# Lipid changes in superior frontal white matter of human frontotemporal dementia with GRN mutations versus controls

Postmortem superior frontal white matter from people with frontotemporal dementia caused by heterozygous GRN mutations was compared with that of age-matched, neurologically normal donors. GRN encodes progranulin, which regulates lysosomal function in microglia, the cells that clear myelin debris. When myelin is broken down, its cholesterol is stored as cholesteryl esters in phagocytes.

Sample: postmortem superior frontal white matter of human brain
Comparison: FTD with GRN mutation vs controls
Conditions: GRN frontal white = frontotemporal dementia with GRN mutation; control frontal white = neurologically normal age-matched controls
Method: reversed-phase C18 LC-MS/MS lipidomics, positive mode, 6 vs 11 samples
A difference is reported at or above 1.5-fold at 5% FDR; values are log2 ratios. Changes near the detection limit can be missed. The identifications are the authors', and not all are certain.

Of 494 compounds compared, 7 were higher and 28 lower in “GRN frontal white” than in “control frontal white”.

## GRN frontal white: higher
CE 20:1 | +4.9, 6/6 agree
CE 22:6 | +3.8, 6/6 agree
CE 18:0 | +3.6, 6/6 agree
CE 20:3 | +3.3, 6/6 agree
CE 22:4 | +3.1, 6/6 agree
CE 18:1 | +2.9, 6/6 agree
CE 16:1 | +2.3, 6/6 agree

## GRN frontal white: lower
HexCer 18:2;O2/22:0;O | -2.2, 6/6 agree
LPC 20:0 | -1.5, 6/6 agree
HexCer 18:2;O2/24:0;O | -1.5, 6/6 agree
SM 18:0;O3/20:2 | -1.5, 6/6 agree
HexCer 18:1;O2/20:0;O | -1.4, 6/6 agree
SHexCer 18:0;O2/24:1 | -1.4, 6/6 agree
SHexCer 18:2;O2/24:0;O | -1.4, 6/6 agree
LPC 24:1 | -1.3, 6/6 agree
SHexCer 42:1;O3 | -1.3, 6/6 agree
SHexCer 18:1;O2/24:2 | -1.3, 6/6 agree
SHexCer 18:1;O2/24:1 | -1.2, 6/6 agree
SHexCer 18:2;O2/23:0;O | -1.2, 6/6 agree
SM 37:2;O3 | -1.2, 6/6 agree
SHexCer 18:1;O2/18:0;O | -1.2, 6/6 agree
LPC O-18:2 | -1.1, 6/6 agree
SHexCer 18:1;O2/23:1 | -1.1, 6/6 agree
SM 18:2;O2/24:0 | -1.1, 6/6 agree
SM 18:1;O2/24:1 | -1.1, 6/6 agree
Hex2Cer 18:1;O2/18:0 | -1.1, 6/6 agree
SHexCer 18:1;O2/25:1 | -1.0, 6/6 agree
LPC 20:1 | -1.0, 6/6 agree
SHexCer 18:0;O2/25:1 | -1.0, 6/6 agree
PC O-40:1 | -1.0, 6/6 agree
LPC 26:1 | -1.0, 6/6 agree
SHexCer 19:2;O2/24:0;O | -0.9, 6/6 agree
SHexCer 18:1;O2/22:1 | -0.9, 6/6 agree
PC O-42:3 | -0.9, 6/6 agree
PE P-18:0_22:1 | -0.7, 6/6 agree

Cholesteryl esters rise sharply, while sulfatides, galactosylceramides (HexCer) and sphingomyelins, all components of myelin, fall by about two- to four-fold, a pattern that points to myelin loss and its digestion. Cholesteryl esters are near the detection limit in control white matter, so their large fold changes are imprecise.